# Mus musculus Lysine-specific demethylase 3B (Kdm3b)

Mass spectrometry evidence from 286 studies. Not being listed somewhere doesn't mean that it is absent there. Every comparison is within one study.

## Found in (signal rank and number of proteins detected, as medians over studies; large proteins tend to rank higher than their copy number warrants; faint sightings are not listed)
embryo head	rank 580 of 7400 (1 study)
blood progenitor cells	rank 1000 of 8300 (1 study)
posterior presomitic mesoderm	rank 1100 of 7400 (1 study)
olfactory bulb	rank 800 of 3600 (1 study)
spinal cord stem cell cultures	rank 930 of 4900 (1 study)
anterior presomitic mesoderm	rank 1200 of 7500 (1 study)
somites	rank 1200 of 7500 (1 study)
thoracic aorta	rank 1300 of 7900 (1 study)
lymph node T cells	rank 1300 of 7000 (1 study)
neocortex	rank 1200 of 5100 (1 study)
cortical neurons (Mus musculus with West Nile virus)	rank 1200 of 4800 (1 study)
bone marrow inflammatory monocytes	rank 1400 of 6700 (1 study)
retinal progenitor cells	rank 1200 of 4700 (1 study)
induced regulatory T cells	rank 1100 of 3800 (1 study)
head	rank 1400 of 5800 (1 study)
ML-1 cells	rank 1600 of 7000 (1 study)
spinal cord neural stem cells	rank 1400 of 5400 (1 study)
spleen B cells	rank 1500 of 5900 (2 studies, 1400 to 1700)
Th2 cells	rank 1700 of 7200 (2 studies, 1500 to 1900)
activated B cells	rank 1800 of 7800 (2 studies, 1500 to 2200)
lung fibroblasts	rank 1700 of 7100 (1 study)
E0771 cells	rank 1600 of 6000 (1 study)
embryo	rank 1600 of 5700 (1 study)
B16-F10 cells	rank 1800 of 7400 (1 study)
retina	rank 1500 of 4500 (11 studies, middle half 1000 to 2100)
neural retina	rank 1800 of 6200 (2 studies, 1700 to 1800)
B cells	rank 1700 of 6000 (3 studies, 370 to 1900)
lineage-negative bone marrow cells	rank 1400 of 4000 (1 study)
pluripotent stem cells	rank 2000 of 7000 (1 study)
bone marrow pro/pre-B cells	rank 1500 of 4200 (1 study)
spinal cord macrophages	rank 2200 of 8400 (1 study)
fetal liver HSPCs	rank 1500 of 3800 (1 study)
gastruloids	rank 1700 of 5000 (1 study)
MutuDC cells	rank 2000 of 6400 (1 study)
T cells	rank 2000 of 6800 (2 studies, 1500 to 2600)
spermatogonia	rank 2000 of 5900 (2 studies, 1700 to 2300)
preMegE bone marrow progenitors	rank 1700 of 4200 (1 study)
ovary	rank 2200 of 6900 (2 studies, 1500 to 2800)
blastocyst	rank 1800 of 4400 (3 studies, 1200 to 2200)
spermatocytes	rank 2200 of 7000 (1 study)
bone marrow monocytes	rank 1700 of 4100 (1 study)
AML cells	rank 2000 of 5600 (1 study)
intestine	rank 2400 of 7600 (3 studies, 1500 to 4900)
intestinal epithelial cells	rank 2300 of 7300 (1 study)
Hoxb8 progenitor cells	rank 1900 of 4800 (1 study)
Hepa 1-6 cells	rank 2400 of 7800 (1 study)
colon epithelial cells	rank 2400 of 7300 (2 studies, 1700 to 3100)
cytotoxic T cells	rank 2300 of 6600 (5 studies, 1900 to 3400)
LLC cells	rank 2100 of 5500 (1 study)
C2C12 cells	rank 2300 of 6100 (2 studies, 2200 to 2300)
preCFU-E bone marrow progenitors	rank 2000 of 4400 (1 study)
activated splenocytes	rank 2100 of 5000 (1 study)
CGR8 cells	rank 2300 of 6000 (1 study)
thymus	rank 2700 of 7800 (3 studies, 2100 to 3600)
natural killer cells	rank 2100 of 4600 (1 study)
forebrain	rank 2600 of 7600 (1 study)
heart	rank 2300 of 5700 (4 studies, 1900 to 3900)
CD8+ T cells	rank 2500 of 6700 (11 studies, middle half 2100 to 3100)
Ba/F3 cells	rank 2300 of 5300 (2 studies, 1300 to 3200)
embryonic stem cells	rank 2200 of 5000 (23 studies, middle half 1300 to 2500)
microglia	rank 2600 of 6700 (6 studies, 1900 to 3300)
bone marrow-derived macrophages	rank 2500 of 6400 (4 studies, 1400 to 4500)
glomeruli	rank 3100 of 9700 (1 study)
naive CD8+ T cells	rank 2200 of 4700 (2 studies, 1900 to 2400)
CD4+ T cells	rank 2700 of 7100 (7 studies, 1500 to 3100)
cortical neurons	rank 2400 of 5500 (5 studies, 1100 to 3600)
neural stem cells	rank 2100 of 4000 (3 studies, 850 to 2500)
mIMCD-3 cells	rank 2400 of 5100 (2 studies, 1800 to 2900)
IMG microglial cells	rank 3000 of 7700 (2 studies, 2400 to 3500)
MIN6 cells	rank 3100 of 8300 (1 study)
jejunum	rank 3000 of 7600 (2 studies, 1100 to 4800)
KPK cells	rank 2000 of 3700 (1 study)
spleen T cells	rank 2000 of 3300 (1 study)
CLU177 cells	rank 2200 of 4100 (1 study)
peritoneal mast cells	rank 2400 of 4700 (1 study)
spleen	rank 3000 of 7500 (9 studies, middle half 2800 to 3500)
muscle stem cells	rank 2700 of 5900 (2 studies, 2600 to 2700)
kidney	rank 3100 of 7500 (4 studies, 1900 to 4400)
neuroblastoma tumor	rank 3200 of 8200 (2 studies, 3100 to 3300)
leukemia stem cells	rank 2800 of 6100 (2 studies, 2100 to 3400)
inhibitory forebrain neurons	rank 2200 of 3800 (1 study)
round spermatids	rank 3000 of 7000 (1 study)
KP-1 cells	rank 2200 of 3600 (1 study)
primary neurons	rank 3500 of 9200 (1 study)
RAW264.7 cells	rank 2600 of 4900 (3 studies, 510 to 2800)
activated CD4+ T cells	rank 2600 of 4800 (1 study)
bone marrow neutrophils	rank 2300 of 3800 (2 studies, 2300 to 2400)
embryonic cerebral cortex	rank 3000 of 6200 (2 studies, 2700 to 3200)
γδT17 cells	rank 2900 of 6100 (1 study)
immortalized bone marrow-derived macrophages	rank 2800 of 5400 (2 studies, 2100 to 3400)
cerebral cortex	rank 2900 of 5700 (2 studies, 860 to 4800)
stomach	rank 3400 of 8000 (2 studies, 2000 to 4800)
blood myeloid cells	rank 2900 of 6000 (1 study)
lung tumor	rank 2500 of 4400 (1 study)
mast cells	rank 3100 of 6600 (1 study)
embryonic fibroblasts	rank 3200 of 6700 (15 studies, middle half 2600 to 4000)
NIH-3T3 cells	rank 3100 of 6200 (4 studies, 2300 to 4700)
iKras PDAC cells	rank 2800 of 5100 (1 study)
BMA3.1A7 cells	rank 2900 of 5500 (1 study)
mini-oocytes	rank 3100 of 6000 (1 study)
Pfa1 cells	rank 2600 of 4100 (1 study)
hepatocytes	rank 3500 of 7700 (2 studies, 3100 to 4000)
hepatoma cells	rank 3800 of 8600 (1 study)
Th17 cells	rank 2800 of 4600 (2 studies, 2100 to 3400)
nucleus pulposus	rank 2700 of 4300 (1 study)
bone marrow	rank 3600 of 7600 (2 studies, 3400 to 3800)
naive CD4+ T cells	rank 2600 of 4200 (2 studies, 2600 to 2700)
kidney medullary cells	rank 2700 of 4200 (1 study)
testis	rank 3800 of 8500 (4 studies, 2900 to 5300)
diaphragm	rank 3300 of 6100 (1 study)
GT1-7 cells	rank 2700 of 4200 (1 study)
J774A.1 cells	rank 3300 of 5900 (1 study)
tenocytes	rank 3400 of 6200 (1 study)
kidney tubules	rank 3200 of 5600 (1 study)
colon epithelium (Mus musculus with Citrobacter rodentium)	rank 3500 of 6300 (1 study)
podocytes	rank 3700 of 7400 (1 study)
kidney glomerulus	rank 4200 of 8800 (1 study)
small intestine	rank 3500 of 6000 (2 studies, 3400 to 3500)
astrocytes	rank 3700 of 6800 (2 studies, 3400 to 4000)
MEF cells	rank 3200 of 5100 (1 study)
marginal zone B cells	rank 3200 of 4900 (1 study)
pancreatic islets	rank 4200 of 8500 (2 studies, 4100 to 4200)
splenic marginal zone B cells	rank 3200 of 4900 (1 study)
cardiac outflow tract	rank 3600 of 6200 (1 study)
lung adenocarcinoma cells	rank 3400 of 5500 (1 study)
skin fibroblasts	rank 3300 of 5400 (1 study)
Neuro-2a cells	rank 3900 of 7200 (2 studies, 3300 to 4500)
NSC-34 cells	rank 3600 of 6300 (1 study)
fibroblasts	rank 3700 of 6400 (2 studies, 3400 to 3900)
colon	rank 4300 of 8800 (3 studies, 3100 to 6100)
heart left ventricle	rank 3300 of 5100 (1 study)
LM3 cells	rank 3500 of 5800 (1 study)
BV-2 cells	rank 3900 of 7100 (2 studies, 2900 to 5000)
cortical GFP-negative cells	rank 3200 of 4700 (1 study)
bEnd.3 cells	rank 3500 of 5600 (1 study)
hippocampus	rank 4000 of 7300 (5 studies, 3600 to 5300)
N9 microglia	rank 3700 of 6300 (1 study)
primary myoblasts	rank 3600 of 6000 (1 study)
hematopoietic progenitor cells	rank 3900 of 6600 (1 study)
peritoneal exudate cells	rank 3300 of 4700 (1 study)
MH22a cells	rank 3800 of 6300 (1 study)
cerebellum	rank 4100 of 6900 (1 study)
lung	rank 4500 of 7900 (7 studies, 1400 to 4800)
preosteoclasts	rank 3800 of 5600 (1 study)
liver	rank 4300 of 6800 (11 studies, middle half 2800 to 4700)
large intestine	rank 4500 of 7300 (1 study)
pelvis	rank 4100 of 6100 (1 study)
brain	rank 4700 of 7600 (7 studies, 2100 to 4900)
femur	rank 4200 of 6200 (1 study)
cortical astrocytes	rank 4400 of 6500 (1 study)
forearm bone	rank 4300 of 6400 (1 study)
striatum	rank 5100 of 8800 (1 study)
pancreatic cancer cells	rank 4800 of 7100 (1 study)
peritoneal macrophages	rank 4700 of 6800 (1 study)
hippocampal neurons	rank 5400 of 8000 (1 study)
gonadal white adipocytes	rank 5300 of 7600 (1 study)
thalamus	rank 6000 of 8800 (1 study)

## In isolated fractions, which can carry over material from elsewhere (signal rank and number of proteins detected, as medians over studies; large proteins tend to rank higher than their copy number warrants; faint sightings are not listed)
brain microvessels, microvascular fragments	rank 700 of 9100 (1 study)
early differentiated embryonic stem cells, chromatin	rank 550 of 4200 (1 study)
B16-F1R2 cells, extracellular vesicles	rank 390 of 1500 (1 study)
epiblast stem cells, chromatin	rank 710 of 4000 (1 study)
embryonic stem cells, chromatin	rank 740 of 3500 (3 studies, 600 to 1400)
embryonic stem cells, nuclear extract	rank 1100 of 3800 (1 study)
C2C12 cells, nucleus	rank 1600 of 5800 (1 study)
C2C12 cells, cytoplasm	rank 1900 of 6900 (1 study)
embryonic stem cells, nucleus	rank 1900 of 6700 (1 study)
bone marrow, cytoplasm	rank 2000 of 7300 (1 study)
bone marrow, membranes	rank 2500 of 8900 (1 study)

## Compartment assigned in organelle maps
nucleus	kidney

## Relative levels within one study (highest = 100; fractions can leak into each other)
blastocyst 100, morula 41, 8-cell embryo 28, late 1-cell embryo 25, down to 4-cell embryo 9
microglia 100, BV-2 cells 17, cultured microglia 9

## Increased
blastocyst vs full-grown oocyte, in blastocysts from C57BL/6J female x PWK/PhJ male mice, cultured in vitro from 8-cell embryos vs full-grown oocytes of C57BL/6J female mice: quantified only in Blastocyst (n=2)
wild-type C. rodentium-attached cells (6 dpi) vs uninfected, in EpCAM+ colonic epithelial cells sorted from distal colon of C57BL/6 mice: 1.4x (n=3)
2i + LIF medium vs serum + LIF medium, in chromatin purified by SPACE from 46C mouse embryonic stem cells: 3.9x (n=2)
2i + LIF medium vs serum + LIF medium, in 46C mouse embryonic stem cells: 1.6x (n=2)
sepsis-associated acute kidney injury vs sepsis without kidney injury, both 24 h after LPS, in kidney of adult male C57BL/6 mice: 1.5x (n=6)

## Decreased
activated vs naive, in primary B cells from mouse lymph nodes: 2x (n=3)
Compound 27 Elovl1 inhibitor (5 days) vs vehicle, in cytoplasmic fraction of bone marrow cells from INR leukemic mice co-cultured with bone marrow endothelial cells: 1.6x (n=3)
Compound 27 Elovl1 inhibitor (7 days) vs vehicle, in membrane fraction of bone marrow cells from INR leukemic mice co-cultured with bone marrow endothelial cells: 1.8x (n=3)
4 weeks vs 1 week of age, in brain of C57BL/6J mice: 1.8x (n=9)
CD3/CD28 activation for 24 h vs non-stimulated, empty vector, in primary CD4+ T cells from mice transduced with an empty vector: 1.6x (n=4)
CD3/CD28 activation for 48 h vs non-stimulated, empty vector, in primary CD4+ T cells from mice transduced with an empty vector: 1.9x (n=4)
CYLD-deficient vs wild-type, day 4 of reprogramming, in mouse embryonic fibroblasts and early iPSC colonies during reprogramming with Yamanaka factors: 1.5x (n=3)
24 h of epiblast-like cell induction vs untreated, in mouse embryonic stem cells (E14TG2a) differentiated towards epiblast-like cells: 1.6x (n=4)
48 h of epiblast-like cell induction vs untreated, in mouse embryonic stem cells (E14TG2a) differentiated towards epiblast-like cells: 2.7x (n=4)
72 h of epiblast-like cell induction vs untreated, in mouse embryonic stem cells (E14TG2a) differentiated towards epiblast-like cells: 2.7x (n=4)
serum/LIF steady state vs 2iL ground state, in mouse E14Tg2a embryonic stem cells: 2.1x (n=3)
epiblast-like stem cells (72 h) vs 2iL ground state, in mouse E14Tg2a embryonic stem cells: 3.2x (n=3)
2iL to serum/LIF for 1 day vs 2iL, in mouse E14Tg2a embryonic stem cells: 2x (n=3)
2iL to serum/LIF for 3 days vs 2iL, in mouse E14Tg2a embryonic stem cells: 4.1x (n=3)
2iL to serum/LIF for 7 days vs 2iL, in mouse E14Tg2a embryonic stem cells: 3.1x (n=3)
epiblast-like cells (48 h differentiation) vs naive embryonic stem cells, both wild type, in epiblast-like cells differentiated for 48 h from mouse J1 embryonic stem cells vs naive mouse J1 embryonic stem cells cultured in 2i/LIF: 1.8x (n=3)
48 h vs 0 h, in mouse embryonic stem cell-derived gastruloids: 1.7x (n=3)
heterozygous Chchd10 mutant knock-in vs wild type, in heart tissue of mice: 1.5x (n=4)
day 4 neutrophils vs day 0 progenitors, control cells, in neutrophils differentiated from mouse Hoxb8 cells for 4 days vs mouse Hoxb8 cell-derived progenitors, before differentiation: 2.8x (n=3)
4 weeks vs 1 week of age, in kidney of C57BL/6J mice: 2.2x (n=10)
4 weeks vs 1 week of age, in liver of C57BL/6J mice: 1.6x (n=10)
IgE, IL-4 and IL-33 vs untreated, in cultured primary mouse mast cells: 1.6x (n=4)
osmotic stress (sucrose 450 mosm/L, 24 h) vs control medium, both mock transfected, in mouse embryonic fibroblast (MEF) cells: 2.8x (n=5)
osmotic stress (sucrose 450 mosm/L, 24 h) vs control medium, both Bpgm knockdown, in mouse embryonic fibroblast (MEF) cells: 2.2x (n=5)
24 h 2D culture of primary hepatocytes vs whole liver, in primary hepatocytes isolated from liver of adult male C57BL/6NTac mice and 2D-cultured vs liver of adult male C57BL/6NTac mice: quantified only in Liver (n=8)
early diplotene vs late pachytene spermatocytes, in sorted male germ cells from mouse testis: 1.7x (n=3)

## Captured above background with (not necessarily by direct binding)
TET1 pull-down from wild-type cells vs Tet1 knockout cells, in anti-TET1 ChIP-MS pull-downs from mouse embryonic stem cells grown in serum plus LIF: quantified only in wild type (n=3)
biotin-labelled p300 proximity pull-down vs no-biotin control, in streptavidin pull-downs from mouse embryonic stem cells expressing a p300 proximity-labelling fusion: quantified only in Plus biotin (n=6)
EU-labelled vs no-EU control, 6 h of NANOG degradation, in EU-RNA click-chemistry pull-downs from mouse embryonic stem cells: quantified only in EU 6 h (n=3)
biotin-labelled p300 proximity pull-down vs no-biotin control, in streptavidin pull-downs from mouse gastruloids expressing a p300 proximity-labelling fusion: 13x (n=3)
MCM2-TurboID pull-down vs control, in streptavidin pull-downs of biotinylated proteins from S-phase synchronized mouse NIH3T3 cells: quantified only in MCM2 (n=2)
POLE3-TurboID pull-down vs control, in streptavidin pull-downs of biotinylated proteins from S-phase synchronized mouse NIH3T3 cells: quantified only in POLE3 (n=2)

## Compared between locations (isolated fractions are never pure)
pDC vs cDC1, in Mus musculus: 1.5x lower (n=4)
pDC vs cDC2, in Mus musculus: 1.5x lower (n=4)
outer nuclear layer vs photoreceptor segments, in control mice, in Mus musculus: 12x higher (n=6)

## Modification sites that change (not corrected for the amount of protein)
S1254 phosphorylation (Q6ZPY7): 4OHT induction of cRAF-ErT2 (2 h) vs non-induced, both with DMSO, in Erk1-knockout, Erk2-null mouse embryonic stem cells expressing analogue-sensitive Erk2 Q103A and inducible cRAF-ErT2: 1.8x higher (n=3)
S1268 phosphorylation (Q6ZPY7): 72 h of epiblast-like cell induction vs untreated, in mouse embryonic stem cells (E14TG2a) differentiated towards epiblast-like cells: 3.3x lower (n=4)
S279 phosphorylation (Q6ZPY7): JAK2 V617F vs wild-type JAK2, both untreated, in mouse Ba/F3 pro-B cells expressing JAK2: quantified only in V617F untreated (n=4)
S279 phosphorylation (Q6ZPY7): EPO vs untreated, wild-type JAK2, in mouse Ba/F3 pro-B cells expressing JAK2: quantified only in WT EPO (n=4)
S279 phosphorylation (Q6ZPY7): ruxolitinib and EPO vs EPO alone, wild-type JAK2, in mouse Ba/F3 pro-B cells expressing JAK2: 6.6x lower (n=4)
S279 phosphorylation (Q6ZPY7): 32 °C vs 37 °C, both in 350 mOsm/l medium, in quiescent primary lung fibroblasts from mice, grown to confluence in culture: 2.8x lower (n=2)
S552 phosphorylation (Q6ZPY7): JAK2 V617F vs wild-type JAK2, both untreated, in mouse Ba/F3 pro-B cells expressing JAK2: 2.6x lower (n=4)
S552 phosphorylation (Q6ZPY7): EPO vs untreated, wild-type JAK2, in mouse Ba/F3 pro-B cells expressing JAK2: 2.4x lower (n=4)
S552 phosphorylation (Q6ZPY7): ruxolitinib and EPO vs EPO alone, wild-type JAK2, in mouse Ba/F3 pro-B cells expressing JAK2: 2x higher (n=4)
S552 phosphorylation (Q6ZPY7): 4OHT induction of cRAF-ErT2 (2 h) vs non-induced, both with DMSO, in Erk1-knockout, Erk2-null mouse embryonic stem cells expressing analogue-sensitive Erk2 Q103A and inducible cRAF-ErT2: 2x lower (n=3)
S554 phosphorylation (Q6ZPY7): EPO vs untreated, wild-type JAK2, in mouse Ba/F3 pro-B cells expressing JAK2: 2x lower (n=4)
S554 phosphorylation (Q6ZPY7): HBSS starvation (1 h) vs fed DMEM, in ULK1-re-expressing cells, in ULK1/ULK2 double knockout mouse embryonic fibroblasts: 1.7x higher (n=5)
S557 phosphorylation (Q6ZPY7): 4OHT induction of cRAF-ErT2 (2 h) vs non-induced, both with DMSO, in Erk1-knockout, Erk2-null mouse embryonic stem cells expressing analogue-sensitive Erk2 Q103A and inducible cRAF-ErT2: 1.7x lower (n=3)
S557 phosphorylation (Q6ZPY7): 1-NM-PP1 vs DMSO pretreatment, both with 4OHT induction, in Erk1-knockout, Erk2-null mouse embryonic stem cells expressing analogue-sensitive Erk2 Q103A and inducible cRAF-ErT2: 1.4x higher (n=3)
S557 phosphorylation (UID85424): 0.1 Gy X-rays vs unirradiated, 24 h after irradiation, in mouse IB10 embryonic stem cells: 4x higher (n=6)
S715 phosphorylation (Q6ZPY7): etoposide (0.5 µM, 4 h) vs untreated, in mouse embryonic stem cells grown in SILAC medium: 1.8x lower (n=2)
S774 phosphorylation (Q6ZPY7): ruxolitinib and EPO vs EPO alone, wild-type JAK2, in mouse Ba/F3 pro-B cells expressing JAK2: 1.7x lower (n=4)
S774 phosphorylation (Q6ZPY7): Ybx1 shRNA knockdown vs non-targeting shRNA, in mouse Ba/F3 pro-B cells expressing JAK2 V617F: 1.9x higher (n=4)
S799 phosphorylation (Q6ZPY7): 4OHT induction of cRAF-ErT2 (2 h) vs non-induced, both with DMSO, in Erk1-knockout, Erk2-null mouse embryonic stem cells expressing analogue-sensitive Erk2 Q103A and inducible cRAF-ErT2: 2x higher (n=3)
S799 phosphorylation (Q6ZPY7): 1-NM-PP1 vs DMSO pretreatment, both with 4OHT induction, in Erk1-knockout, Erk2-null mouse embryonic stem cells expressing analogue-sensitive Erk2 Q103A and inducible cRAF-ErT2: 2x lower (n=3)
S799 phosphorylation (Q6ZPY7): enalapril and metoprolol vs saline, in sham-operated mice, in left ventricle tissue of adult mice: 4.1x lower (n=6)
S799 phosphorylation (Q6ZPY7): 32 °C vs 37 °C, both in 350 mOsm/l medium, in quiescent primary lung fibroblasts from mice, grown to confluence in culture: 4.2x lower (n=2)
T1271 phosphorylation (Q6ZPY7): 72 h of epiblast-like cell induction vs untreated, in mouse embryonic stem cells (E14TG2a) differentiated towards epiblast-like cells: 3.4x lower (n=4)
T559 phosphorylation (Q6ZPY7): 4OHT induction of cRAF-ErT2 (2 h) vs non-induced, both with DMSO, in Erk1-knockout, Erk2-null mouse embryonic stem cells expressing analogue-sensitive Erk2 Q103A and inducible cRAF-ErT2: 1.6x lower (n=3)